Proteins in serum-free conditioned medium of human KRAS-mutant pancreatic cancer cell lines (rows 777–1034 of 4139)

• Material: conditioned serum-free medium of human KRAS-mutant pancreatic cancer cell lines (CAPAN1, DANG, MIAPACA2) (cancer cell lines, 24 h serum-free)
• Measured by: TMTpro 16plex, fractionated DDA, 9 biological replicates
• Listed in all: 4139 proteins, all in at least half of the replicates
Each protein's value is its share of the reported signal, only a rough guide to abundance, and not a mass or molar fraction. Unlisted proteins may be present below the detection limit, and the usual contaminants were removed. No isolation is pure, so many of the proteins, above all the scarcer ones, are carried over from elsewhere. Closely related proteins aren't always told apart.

| Gene name | Protein | Share (ppm) | Known location |
| --- | --- | --- | --- |
| XPNPEP1 | Xaa-Pro aminopeptidase 1 | 350 | cytoplasm and cytosol |
| SEMA3C | Semaphorin-3C | 350 | secreted |
| CEP170 | Centrosomal protein of 170 kDa | 350 | cytoplasm and cytoskeleton |
| CAT | Catalase | 350 | peroxisome |
| DBNL | Drebrin-like protein | 350 | cytoplasm and cytoskeleton |
| PHGDH | D-3-phosphoglycerate dehydrogenase | 350 |  |
| PRMT5 | Protein arginine N-methyltransferase 5 | 340 | cytoplasm and nucleus |
| CCDC124 | Coiled-coil domain-containing protein 124 | 340 | cytoplasm and cytoskeleton |
| DNAJA1 | DnaJ homolog subfamily A member 1 | 340 | membrane and cytoplasm |
| HNRNPH3 | Heterogeneous nuclear ribonucleoprotein H3 | 340 | nucleus |
| PSMD4 | 26S proteasome non-ATPase regulatory subunit 4 | 340 |  |
| CSTB | Cystatin-B | 340 | cytoplasm and nucleus |
| EWSR1 | RNA-binding protein EWS | 340 | nucleus and cytoplasm |
| LAMA2 | Laminin subunit alpha-2 | 340 | secreted and extracellular space |
| SSBP1 | Single-stranded DNA-binding protein, mitochondrial | 340 | mitochondrion |
| FKBP10 | Peptidyl-prolyl cis-trans isomerase FKBP10 | 340 | endoplasmic reticulum |
| GBA1 | Lysosomal acid glucosylceramidase | 340 | lysosome |
| APRT | Adenine phosphoribosyltransferase | 340 | cytoplasm |
| BAG3 | BAG family molecular chaperone regulator 3 | 340 | nucleus and cytoplasm |
| SDCBP | Syntenin-1 | 340 | cell junction and focal adhesion |
| GM2A | Ganglioside GM2 activator | 340 | lysosome |
| RAB11B | Ras-related protein Rab-11B | 340 | recycling endosome membrane and cytoplasmic vesicle |
| CCDC6 | Coiled-coil domain-containing protein 6 | 340 | cytoplasm and cytoskeleton |
| EHD1 | EH domain-containing protein 1 | 340 | recycling endosome membrane and early endosome membrane |
| C1R | Complement C1r subcomponent | 340 | secreted and cell surface |
| PEPD | Xaa-Pro dipeptidase | 330 |  |
| USO1 | General vesicular transport factor p115 | 330 | cytoplasm and cytosol |
| CHORDC1 | Cysteine and histidine-rich domain-containing protein 1 | 330 |  |
| RPS23 | Small ribosomal subunit protein uS12 | 330 | cytoplasm and cytosol |
| CYRIB | CYFIP-related Rac1 interactor B | 330 | membrane and mitochondrion |
| PTPN11 | Tyrosine-protein phosphatase non-receptor type 11 | 330 | cytoplasm and nucleus |
| PRSS23 | Serine protease 23 | 330 | secreted |
| NT5E | 5'-nucleotidase | 330 | cell membrane |
| HNRNPUL1 | Heterogeneous nuclear ribonucleoprotein U-like protein 1 | 330 | nucleus |
| PRP4K | Serine/threonine-protein kinase PRP4 homolog | 330 | nucleus and chromosome |
| IPO9 | Importin-9 | 330 | cytoplasm and nucleus |
| RSF1 | Remodeling and spacing factor 1 | 330 | nucleus |
| RPS13 | Small ribosomal subunit protein uS15 | 330 | cytoplasm and nucleus |
| HSPA13 | Heat shock 70 kDa protein 13 | 330 | microsome and endoplasmic reticulum |
| FARSA | Phenylalanine--tRNA ligase alpha subunit | 330 | cytoplasm |
| DDAH1 | N(G),N(G)-dimethylarginine dimethylaminohydrolase 1 | 330 |  |
| CAVIN1 | Caveolae-associated protein 1 | 330 | membrane and caveola |
| SNRPD3 | Small nuclear ribonucleoprotein Sm D3 | 330 | cytoplasm and cytosol |
| EIF4A3 | Eukaryotic initiation factor 4A-III | 320 | nucleus and cytoplasm |
| SEMA7A | Semaphorin-7A | 320 | cell membrane |
| PPIH | Peptidyl-prolyl cis-trans isomerase H | 320 | nucleus and cytoplasm |
| PTPRS | Receptor-type tyrosine-protein phosphatase S | 320 | cell membrane and cell projection |
| PTMA | Prothymosin alpha | 320 | nucleus |
| MYOF | Myoferlin | 320 | cell membrane and nucleus |
| PTHLH | Parathyroid hormone-related protein | 320 | secreted and cytoplasm |
| PPP1R12A | Protein phosphatase 1 regulatory subunit 12A | 320 | cytoplasm and cytoskeleton |
| RCC1 | Regulator of chromosome condensation | 320 | nucleus and chromosome |
| CRKL | Crk-like protein | 320 |  |
| IGF2BP3 | Insulin-like growth factor 2 mRNA-binding protein 3 | 320 | nucleus and cytoplasm |
| POSTN | Periostin | 320 | Golgi and secreted |
| SNRPA1 | U2 small nuclear ribonucleoprotein A' | 320 | nucleus |
| NAGLU | Alpha-N-acetylglucosaminidase | 320 | lysosome |
| JPT2 | Jupiter microtubule associated homolog 2 | 320 | cytoplasm and nucleus |
| EEF1A2 | Elongation factor 1-alpha 2 | 320 | endoplasmic reticulum |
| PPP5C | Serine/threonine-protein phosphatase 5 | 320 | nucleus and cytoplasm |
| GRN | Progranulin | 320 | secreted and lysosome |
| ADIRF | Adipogenesis regulatory factor | 320 | nucleus |
| CUL4B | Cullin-4B | 320 | cytoplasm and nucleus |
| SRSF7 | Serine/arginine-rich splicing factor 7 | 320 | nucleus and cytoplasm |
| HMGB2 | High mobility group protein B2 | 320 | nucleus and chromosome |
| PSIP1 | PC4 and SFRS1-interacting protein | 320 | nucleus |
| SNCG | Gamma-synuclein | 320 | cytoplasm and perinuclear region |
| SGTA | Small glutamine-rich tetratricopeptide repeat-containing protein alpha | 320 | cytoplasm and nucleus |
| ADA | Adenosine deaminase | 320 | cell membrane and cell junction |
| REXO2 | Oligoribonuclease, mitochondrial | 320 | mitochondrion and cytoplasm |
| FLII | Protein flightless-1 homolog | 320 | nucleus and cytoplasm |
| ATP6V1A | V-type proton ATPase catalytic subunit A | 320 | cytoplasm and cytosol |
| CS | Citrate synthase, mitochondrial | 310 | mitochondrion |
| EFNB1 | Ephrin-B1 | 310 | cell membrane and membrane raft |
| ENSEMBL:ENSBTAP00000018574 | (Bos taurus) 55 kDa protein | 310 |  |
| ECPAS | Proteasome adapter and scaffold protein ECM29 | 310 | endoplasmic reticulum and endosome |
| PFDN6 | Prefoldin subunit 6 | 310 |  |
| PSMD5 | 26S proteasome non-ATPase regulatory subunit 5 | 310 |  |
| HMGN3 | High mobility group nucleosome-binding domain-containing protein 3 | 310 | nucleus |
| CTNNB1 | Catenin beta-1 | 310 | cytoplasm and nucleus |
| SOD2 | Superoxide dismutase [Mn], mitochondrial | 310 | mitochondrion |
| NEDD8 | Ubiquitin-like protein NEDD8 | 310 | nucleus |
| DKK1 | Dickkopf-related protein 1 | 310 | secreted |
| SLPI | Antileukoproteinase | 310 | secreted |
| SMAP | Small acidic protein | 310 |  |
| CORO1B | Coronin-1B | 310 | cytoplasm and cytoskeleton |
| DDX23 | Probable ATP-dependent RNA helicase DDX23 | 310 | nucleus and chromosome |
| ARPC3 | Actin-related protein 2/3 complex subunit 3 | 310 | cytoplasm and cytoskeleton |
| PTGR1 | Prostaglandin reductase 1 | 310 | cytoplasm |
| KLK6 | Kallikrein-6 | 310 | secreted and nucleus |
| BPNT1 | 3'(2'),5'-bisphosphate nucleotidase 1 | 310 |  |
| CLTA | Clathrin light chain A | 310 | cytoplasmic vesicle membrane and membrane |
| CMBL | Carboxymethylenebutenolidase homolog | 310 | cytoplasm and cytosol |
| EEF1A1 | Elongation factor 1-alpha 1 | 310 | cytoplasm and nucleus |
| HEBP2 | Heme-binding protein 2 | 310 | cytoplasm and mitochondrion |
| PRKAR2A | cAMP-dependent protein kinase type II-alpha regulatory subunit | 310 | cytoplasm and cell membrane |
| TMOD3 | Tropomodulin-3 | 310 | cytoplasm and cytoskeleton |
| TXLNA | Alpha-taxilin | 310 |  |
| HUWE1 | E3 ubiquitin-protein ligase HUWE1 | 300 | cytoplasm and nucleus |
| EIF4A2 | Eukaryotic initiation factor 4A-II | 300 |  |
| C1QBP | Complement component 1 Q subcomponent-binding protein, mitochondrial | 300 | mitochondrion and nucleus |
| COPE | Coatomer subunit epsilon | 300 | cytoplasm and Golgi |
| GLA | Alpha-galactosidase A | 300 | lysosome |
| BGN | Biglycan | 300 | secreted and extracellular space |
| EXT2 | Exostosin-2 | 300 | Golgi and endoplasmic reticulum |
| SUPT5H | Transcription elongation factor SPT5 | 300 | nucleus |
| SHMT2 | Serine hydroxymethyltransferase, mitochondrial | 300 | mitochondrion and cytoplasm |
| PFDN5 | Prefoldin subunit 5 | 300 | nucleus and cytoplasm |
| LRRC59 | Leucine-rich repeat-containing protein 59 | 300 | microsome membrane and endoplasmic reticulum |
| RPL18 | Large ribosomal subunit protein eL18 | 300 | cytoplasm and cytosol |
| EIF3F | Eukaryotic translation initiation factor 3 subunit F | 300 | cytoplasm |
| AP1B1 | AP-1 complex subunit beta-1 | 300 | Golgi and cytoplasmic vesicle |
| PCBP1 | Poly(rC)-binding protein 1 | 300 | nucleus and cytoplasm |
| NAP1L4 | Nucleosome assembly protein 1-like 4 | 300 | nucleus and cytoplasm |
| CHID1 | Chitinase domain-containing protein 1 | 300 | secreted and lysosome |
| NAA25 | N-alpha-acetyltransferase 25, NatB auxiliary subunit | 300 | cytoplasm |
| LDLR | Low-density lipoprotein receptor | 300 | cell membrane and membrane |
| RBM12 | RNA-binding protein 12 | 300 | nucleus |
| ATP6V1B2 | V-type proton ATPase subunit B, brain isoform | 300 | apical cell membrane and melanosome |
| RPS24 | Small ribosomal subunit protein eS24 | 300 | cytoplasm and nucleus |
| NSF | Vesicle-fusing ATPase | 300 | cytoplasm |
| ARPC4 | Actin-related protein 2/3 complex subunit 4 | 300 | cytoplasm and cytoskeleton |
| IGFBP7 | Insulin-like growth factor-binding protein 7 | 300 | secreted |
| ERO1A | ERO1-like protein alpha | 300 | endoplasmic reticulum and Golgi |
| LUM | Lumican | 300 | secreted and extracellular space |
| CPSF6 | Cleavage and polyadenylation specificity factor subunit 6 | 300 | nucleus and nucleoplasm |
| BCCIP | BRCA2 and CDKN1A-interacting protein | 300 | nucleus and cytoplasm |
| DNAJC9 | DnaJ homolog subfamily C member 9 | 300 | nucleus and cytoplasm |
| CRIM1 | Cysteine-rich motor neuron 1 protein | 300 | secreted and cell membrane |
| AHNAK2 | Protein AHNAK2 | 300 | nucleus |
| HNRNPA0 | Heterogeneous nuclear ribonucleoprotein A0 | 300 | nucleus |
| PRDX4 | Peroxiredoxin-4 | 300 | cytoplasm and endoplasmic reticulum |
| PFAS | Phosphoribosylformylglycinamidine synthase | 300 | cytoplasm |
| SCRN1 | Secernin-1 | 300 | cytoplasm |
| ADAM9 | Disintegrin and metalloproteinase domain-containing protein 9 | 300 | cell membrane and secreted |
| SUMO2 | Small ubiquitin-related modifier 2 | 300 | nucleus and pml body |
| EIF3I | Eukaryotic translation initiation factor 3 subunit I | 300 | cytoplasm |
| ASL | Argininosuccinate lyase | 300 |  |
| ITGA2 | Integrin alpha-2 | 290 | membrane |
| CANX | Calnexin | 290 | endoplasmic reticulum and mitochondrion |
| FEN1 | Flap endonuclease 1 | 290 | nucleus and nucleolus |
| CRK | Adapter molecule crk | 290 | cytoplasm and cell membrane |
| TTLL12 | Tubulin--tyrosine ligase-like protein 12 | 290 | cytoplasm and midbody |
| DRG1 | Developmentally-regulated GTP-binding protein 1 | 290 | nucleus and cytoplasm |
| ISYNA1 | Inositol-3-phosphate synthase 1 | 290 | cytoplasm |
| RPL35 | Large ribosomal subunit protein uL29 | 290 | cytoplasm |
| PITPNB | Phosphatidylinositol transfer protein beta isoform | 290 | Golgi and endoplasmic reticulum |
| FXR1 | RNA-binding protein FXR1 | 290 | cytoplasm and cytoplasmic ribonucleoprotein granule |
| S100A10 | Protein S100-A10 | 290 |  |
| PLBD2 | Putative phospholipase B-like 2 | 290 | lysosome |
| SPOCK2 | Testican-2 | 290 | secreted and extracellular space |
| TINAGL1 | Tubulointerstitial nephritis antigen-like | 290 | secreted |
| DYNC1I2 | Cytoplasmic dynein 1 intermediate chain 2 | 290 | cytoplasm and cytoskeleton |
| CHMP5 | Charged multivesicular body protein 5 | 290 | cytoplasm and cytosol |
| TXNL1 | Thioredoxin-like protein 1 | 290 | cytoplasm and nucleus |
| SRI | Sorcin | 290 | cytoplasm and sarcoplasmic reticulum membrane |
| DNAJC7 | DnaJ homolog subfamily C member 7 | 280 | cytoplasm and nucleus |
| SF3A3 | Splicing factor 3A subunit 3 | 280 | nucleus |
| GSPT1 | Eukaryotic peptide chain release factor GTP-binding subunit ERF3A | 280 |  |
| TRAP1 | Heat shock protein 75 kDa, mitochondrial | 280 | mitochondrion |
| PLXNB2 | Plexin-B2 | 280 | cell membrane |
| SEC31A | Protein transport protein Sec31A | 280 | cytoplasm and cytoplasmic vesicle |
| GRB2 | Growth factor receptor-bound protein 2 | 280 | nucleus and cytoplasm |
| PCOLCE | Procollagen C-endopeptidase enhancer 1 | 280 | secreted |
| RPL32 | Large ribosomal subunit protein eL32 | 280 | cytoplasm |
| TNPO1 | Transportin-1 | 280 | cytoplasm and nucleus |
| TSG101 | Tumor susceptibility gene 101 protein | 280 | cytoplasm and early endosome membrane |
| EPHA2 | Ephrin type-A receptor 2 | 280 | cell membrane and cell projection |
| PPP2R2A | Serine/threonine-protein phosphatase 2A 55 kDa regulatory subunit B alpha isoform | 280 |  |
| SRSF9 | Serine/arginine-rich splicing factor 9 | 280 | nucleus |
| DDT | D-dopachrome decarboxylase | 280 | cytoplasm |
| GEMIN5 | Gem-associated protein 5 | 280 | nucleus and nucleoplasm |
| VPS26A | Vacuolar protein sorting-associated protein 26A | 280 | cytoplasm and endosome membrane |
| PSME3IP1 | PSME3-interacting protein | 280 | nucleus |
| BIN1 | Myc box-dependent-interacting protein 1 | 280 | nucleus and cytoplasm |
| XPOT | Exportin-T | 280 | nucleus and cytoplasm |
| UBE2K | Ubiquitin-conjugating enzyme E2 K | 280 | cytoplasm |
| VAT1 | Synaptic vesicle membrane protein VAT-1 homolog | 280 | cytoplasm and mitochondrion |
| PLCB3 | 1-phosphatidylinositol 4,5-bisphosphate phosphodiesterase beta-3 | 280 | cytoplasm and membrane |
| CAB39 | Calcium-binding protein 39 | 280 | cytoplasm |
| JPT1 | Jupiter microtubule associated homolog 1 | 280 | nucleus and cytoplasm |
| PRPF40A | Pre-mRNA-processing factor 40 homolog A | 280 | nucleus |
| ZRANB2 | Zinc finger Ran-binding domain-containing protein 2 | 280 | nucleus |
| PPP1R7 | Protein phosphatase 1 regulatory subunit 7 | 280 | nucleus |
| PSMB6 | Proteasome subunit beta type-6 | 280 | cytoplasm and nucleus |
| FABP5 | Fatty acid-binding protein 5 | 280 | cytoplasm and nucleus |
| RPL34 | Large ribosomal subunit protein eL34 | 280 | cytoplasm and cytosol |
| F11R | Junctional adhesion molecule A | 280 | cell junction and tight junction |
| NPLOC4 | Nuclear protein localization protein 4 homolog | 280 | cytoplasm and cytosol |
| VBP1 | Prefoldin subunit 3 | 280 | cytoplasm and nucleus |
| RBM14 | RNA-binding protein 14 | 280 | nucleus and nucleolus |
| PPID | Peptidyl-prolyl cis-trans isomerase D | 270 | cytoplasm and nucleus |
| LACTB2 | Endoribonuclease LACTB2 | 270 | mitochondrion |
| SKP1 | S-phase kinase-associated protein 1 | 270 |  |
| NUP93 | Nuclear pore complex protein Nup93 | 270 | nucleus and nuclear pore complex |
| REFSEQ:XP_585019 | (Bos taurus) similar to afamin | 270 |  |
| ITGA6 | Integrin alpha-6 | 270 | cell membrane |
| DSTN | Destrin | 270 |  |
| CORO1A | Coronin-1A | 270 | cytoplasm and cytoskeleton |
| RPS17 | Small ribosomal subunit protein eS17 | 270 | cytoplasm and nucleus |
| NUFIP2 | FMR1-interacting protein NUFIP2 | 270 | nucleus and cytoplasm |
| PTMS | Parathymosin | 270 |  |
| IK | Protein Red | 270 | nucleus and nucleoplasm |
| CCDC80 | Coiled-coil domain-containing protein 80 | 270 | secreted and extracellular space |
| RPS5 | Small ribosomal subunit protein uS7 | 270 | cytoplasm and nucleus |
| LRG1 | Leucine-rich alpha-2-glycoprotein | 270 | secreted |
| DIS3 | Exosome complex exonuclease RRP44 | 270 | cytoplasm and nucleus |
| C1S | Complement C1s subcomponent | 270 | secreted and cell surface |
| MYL12B | Myosin regulatory light chain 12B | 270 |  |
| ZYX | Zyxin | 270 | cytoplasm and cytoskeleton |
| ETFB | Electron transfer flavoprotein subunit beta | 270 | mitochondrion |
| U2SURP | U2 snRNP-associated SURP motif-containing protein | 270 | nucleus |
| TGOLN2 | Trans-Golgi network integral membrane protein 2 | 270 | cell membrane and Golgi |
| SH3BGRL3 | SH3 domain-binding glutamic acid-rich-like protein 3 | 270 | cytoplasm and cytosol |
| MTPN | Myotrophin | 270 | cytoplasm and nucleus |
| CTSA | Lysosomal protective protein | 270 | lysosome |
| COPS4 | COP9 signalosome complex subunit 4 | 270 | cytoplasm and nucleus |
| S100A2 | Protein S100-A2 | 270 |  |
| TPP1 | Tripeptidyl-peptidase 1 | 270 | lysosome and melanosome |
| NCBP1 | Nuclear cap-binding protein subunit 1 | 270 | nucleus and cytoplasm |
| CPVL | Probable serine carboxypeptidase CPVL | 270 |  |
| PSPC1 | Paraspeckle component 1 | 260 | nucleus and nucleolus |
| CTSL | Procathepsin L | 260 | lysosome and apical cell membrane |
| ANPEP | Aminopeptidase N | 260 | cell membrane |
| ZPR1 | Zinc finger protein ZPR1 | 260 | nucleus and nucleolus |
| EML2 | Echinoderm microtubule-associated protein-like 2 | 260 | cytoplasm and cytoskeleton |
| TUFM | Elongation factor Tu, mitochondrial | 260 | mitochondrion |
| DPYSL3 | Dihydropyrimidinase-related protein 3 | 260 | cytoplasm and cell projection |
| PPT1 | Palmitoyl-protein thioesterase 1 | 260 | lysosome and secreted |
| ARPC5 | Actin-related protein 2/3 complex subunit 5 | 260 | cytoplasm and cytoskeleton |
| DENR | Density-regulated protein | 260 | cytoplasm |
| COL5A1 | Collagen alpha-1(V) chain | 260 | secreted and extracellular space |
| CUTA | Protein CutA | 260 |  |
| HPCAL1 | Hippocalcin-like protein 1 | 260 | membrane |
| PLS1 | Plastin-1 | 260 | cytoplasm and cell projection |
| METAP2 | Methionine aminopeptidase 2 | 260 | cytoplasm |
| LTBP3 | Latent-transforming growth factor beta-binding protein 3 | 260 | secreted and extracellular space |
| EIF2B1 | Translation initiation factor eIF2B subunit alpha | 260 | cytoplasm and cytosol |
| NAPRT | Nicotinate phosphoribosyltransferase | 260 | cytoplasm and cytosol |
| ADGRG6 | Adhesion G-protein coupled receptor G6 | 260 | cell membrane |
| RPS14 | Small ribosomal subunit protein uS11 | 260 | cytoplasm and nucleus |
| SBDS | Ribosome maturation protein SBDS | 260 | cytoplasm and nucleus |
| ATP5F1A | ATP synthase F(1) complex subunit alpha, mitochondrial | 260 | mitochondrion and cell membrane |
| VCAN | Versican core protein | 260 | secreted and extracellular space |
| DUT | Deoxyuridine 5'-triphosphate nucleotidohydrolase, mitochondrial | 260 | nucleus and mitochondrion |
| AK1 | Adenylate kinase isoenzyme 1 | 260 | cytoplasm |
| EPCAM | Epithelial cell adhesion molecule | 260 | lateral cell membrane and cell junction |
| MAN2B1 | Lysosomal alpha-mannosidase | 260 | lysosome |
| SLC4A1AP | Kanadaptin | 250 | nucleus and cytoplasm |
| STAU1 | Double-stranded RNA-binding protein Staufen homolog 1 | 250 | cytoplasm and rough endoplasmic reticulum |
| PUS7 | Pseudouridylate synthase 7 homolog | 250 | nucleus |
| GYG1 | Glycogenin-1 | 250 | cytoplasm and nucleus |
| NAXE | NAD(P)H-hydrate epimerase | 250 | mitochondrion and secreted |
| CLSTN3 | Calsyntenin-3 | 250 | postsynaptic cell membrane and endoplasmic reticulum |
| SWAP70 | Switch-associated protein 70 | 250 | cytoplasm and cell membrane |
| KLC1 | Kinesin light chain 1 | 250 | cell projection and growth cone |
| UBE2L3 | Ubiquitin-conjugating enzyme E2 L3 | 250 | nucleus and cytoplasm |
| MAT2B | Methionine adenosyltransferase 2 subunit beta | 250 |  |